== ERG29 Ergosterol biosynthesis protein 29, Saccharomyces cerevisiae [P40207] ==

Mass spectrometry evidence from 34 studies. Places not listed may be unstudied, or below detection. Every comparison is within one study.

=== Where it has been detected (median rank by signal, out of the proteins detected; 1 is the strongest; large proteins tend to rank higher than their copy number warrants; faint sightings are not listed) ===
- cultured cells | rank 1900 of 3700 (28 studies, middle half 1600 to 2300)

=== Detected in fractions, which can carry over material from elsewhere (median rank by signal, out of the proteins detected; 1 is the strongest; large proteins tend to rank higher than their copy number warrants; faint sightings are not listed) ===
- cultured cells, ER membranes, Rtn1 immunoisolation | rank 140 of 1600 (1 study)
- cultured cells, ER membranes, Elo3 immunoisolation | rank 280 of 2100 (1 study)
- cultured cells, carbonate-washed membranes | rank 470 of 2900 (1 study)
- cultured cells, mitochondria | rank 630 of 4100 (1 study)
- cultured cells, 6,000 g pellet | rank 880 of 4000 (1 study)
- cultured cells, vacuolar membrane | rank 760 of 2600 (1 study)
- cultured cells, nucleus | rank 960 of 3300 (1 study)
- cultured cells, 3,000 g pellet | rank 1100 of 3900 (1 study)

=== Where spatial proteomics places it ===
- endoplasmic reticulum | yeast cells

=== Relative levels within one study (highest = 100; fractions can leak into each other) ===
- fractions of cultured cells: ER membranes, Rtn1 immunoisolation 100, carbonate-washed membranes 20, crude membranes 8, whole 3
- fractions of cultured cells: 6,000 g pellet 100, 3,000 g pellet 92, 1,000 g pellet 73, 12,000 g pellet 42, down to 24,000 g pellet 12

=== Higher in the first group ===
- ethanol vs glucose as carbon source, wild type — Saccharomyces cerevisiae cells — 2.5× (n=4)

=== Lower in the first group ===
- desiccated and rehydrated soluble fraction vs total lysate — clarified lysate of Saccharomyces cerevisiae BY4742 cells from log-phase culture — quantified only in total lysate (n=3)

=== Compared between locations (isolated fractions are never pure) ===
- Elo3-isolated ER membranes vs whole cell lysate — Saccharomyces cerevisiae cells expressing Elo3 bait grown in SCD complete medium — 23× higher (n=3)
- Rtn1-isolated ER membranes vs whole cell lysate — Saccharomyces cerevisiae cells expressing Rtn1 bait grown in SCD complete medium — 12× higher (n=3)